**Fxyd6, FXYD domain-containing ion transport regulator 6, Mus musculus**

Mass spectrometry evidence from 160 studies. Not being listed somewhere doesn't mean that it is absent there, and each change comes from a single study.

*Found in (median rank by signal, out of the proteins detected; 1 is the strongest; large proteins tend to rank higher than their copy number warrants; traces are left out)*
hypothalamus  no. 560 of 3900 (9 studies, middle half 260 to 820)
medial forebrain bundle  no. 420 of 1500 (1 study)
corpus callosum  no. 820 of 5100 (2 studies, 210 to 1400)
cortical neurons  no. 980 of 6500 (4 studies, 290 to 2400)
medial prefrontal cortex  no. 670 of 2400 (1 study)
cultured hippocampal neurons  no. 940 of 4400 (1 study)
dentate gyrus granule cell layer  no. 880 of 3700 (1 study)
ventral mesencephalon  no. 560 of 1500 (1 study)
cortex  no. 1100 of 5400 (2 studies, 650 to 1600)
pancreatic islets  no. 1200 of 5900 (3 studies, 740 to 2400)
striatum  no. 1100 of 5200 (6 studies, 610 to 5500)
circle of Willis  no. 980 of 4000 (1 study)
mixed forebrain culture  no. 900 of 3300 (1 study)
brain  no. 1300 of 5800 (28 studies, middle half 860 to 2600)
cerebral cortex  no. 1300 of 5600 (12 studies, middle half 700 to 2400)
brainstem  no. 1200 of 5000 (2 studies, 560 to 1800)
caudate putamen  no. 670 of 1500 (1 study)
hippocampal CA pyramidal cell layer  no. 1200 of 3800 (1 study)
cerebellum  no. 1400 of 4800 (6 studies, 480 to 2900)
nucleus accumbens  no. 870 of 1900 (3 studies, 500 to 2900)
cortical cultures  no. 1400 of 4200 (1 study)
hippocampus  no. 1400 of 4500 (27 studies, middle half 980 to 1900)
GT1-7 cells  no. 1300 of 3700 (1 study)
embryonic cerebral cortex  no. 1800 of 6200 (2 studies, 1300 to 2300)
cortical cultures (Mus musculus with Human alphaherpesvirus 1)  no. 1500 of 4100 (1 study)
frontal cortex  no. 1400 of 2800 (2 studies, 550 to 2200)
ventral tegmental area  no. 1500 of 3200 (1 study)
soleus muscle  no. 1900 of 4600 (4 studies, 450 to 3400)
prefrontal cortex  no. 2200 of 5600 (2 studies, 1300 to 3100)
brain endothelial cells  no. 2500 of 7200 (1 study)
hippocampal neurons  no. 2700 of 7300 (2 studies, 2600 to 2700)
thalamus  no. 2300 of 5200 (2 studies, 670 to 4000)
retina  no. 2200 of 4600 (4 studies, 1600 to 2900)
neural stem cells  no. 2700 of 6000 (2 studies, 1800 to 3600)
cortico-hippocampal neurons  no. 2200 of 3800 (1 study)
blastocyst  no. 2500 of 4200 (1 study)
full-grown oocytes  no. 2300 of 3400 (1 study)
pancreatic epithelial cells  no. 3100 of 5400 (1 study)
gastrocnemius muscle  no. 2900 of 4700 (2 studies, 2200 to 3500)
testis  no. 3800 of 7800 (4 studies, 2200 to 6900)
nucleus pulposus  no. 2800 of 4300 (1 study)
neural retina  no. 3400 of 6200 (2 studies, 3300 to 3400)
astrocytes  no. 3400 of 6200 (1 study)
embryonic stem cells  no. 3800 of 6200 (6 studies, 1700 to 4300)
CGR8 cells  no. 3700 of 6000 (1 study)
spinal cord stem cell cultures  no. 4400 of 7700 (1 study)
primary neurons  no. 4900 of 9200 (1 study)
sciatic nerve  no. 4800 of 7200 (3 studies, 2000 to 5000)
pluripotent stem cells  no. 4900 of 7000 (1 study)

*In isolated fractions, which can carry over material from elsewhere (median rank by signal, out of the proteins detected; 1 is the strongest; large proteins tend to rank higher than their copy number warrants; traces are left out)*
brain and spinal cord, myelin  no. 540 of 4400 (1 study)
brain, extracellular vesicles  no. 480 of 2100 (3 studies, 230 to 620)
cerebral cortex, synaptosomes  no. 950 of 8100 (1 study)
brain, mitochondria  no. 600 of 2500 (2 studies, 340 to 870)
frontal cortex, synaptosomes  no. 790 of 3100 (1 study)
hippocampus, synaptosomes  no. 1000 of 5000 (3 studies, 840 to 1100)
cortical neuron neurites, neurites  no. 1100 of 4500 (1 study)
cerebral cortex, cytosol  no. 1700 of 8200 (1 study)
hippocampus, cytosol  no. 1900 of 7800 (1 study)

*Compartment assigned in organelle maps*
plasma membrane  E14TG2a cells

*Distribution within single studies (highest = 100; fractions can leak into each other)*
dorsal spinal cord 100, sciatic nerve 33

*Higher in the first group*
mouse CCE embryonic stem cells | Lsd1 knockout vs wild type | 2.3x (n=4)

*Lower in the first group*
brain of C57BL/6J mice | 4 weeks vs 1 week of age | 1.7x (n=9)
mouse embryonic stem cells (E14TG2a) differentiated towards epiblast-like cells | 48 h of epiblast-like cell induction vs untreated | 2.6x (n=4)
mouse CCE embryonic stem cells | wild-type LSD1 rescue vs Lsd1 knockout | 2.4x (n=4)
mouse CCE embryonic stem cells | catalytic-mutant LSD1 (A540E/K662A) rescue vs Lsd1 knockout | 1.8x (n=4)
mouse embryonic stem cell-derived gastruloids | 48 h vs 0 h | quantified only in 0 h (n=3)
mouse embryonic stem cell-derived gastruloids | 120 h vs 0 h | 2.2x (n=3)
neural stem cells differentiated in culture from mouse E14 embryonic stem cells | Mettl9 knockout vs wild type | 1.5x (n=3)

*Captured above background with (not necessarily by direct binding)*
anti-PKA phospho-substrate (RRXS/T) pull-downs from wild-type mouse brain | PKA phospho-substrate antibody pull-down vs IgG control | quantified only in PKA substrate IP (n=4)

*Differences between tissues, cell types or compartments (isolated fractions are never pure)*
Mus musculus | brain capillary fraction vs whole brain lysate | 9.3x lower (n=4)
Mus musculus | isolated brain endothelial cells vs full brain tissue | 5.5x lower (n=4)
Mus musculus | dorsal spinal cord vs dorsal root ganglia | 6.9x higher (n=6)
Mus musculus | hippocampus vs cerebral cortex | 2.9x lower (n=16)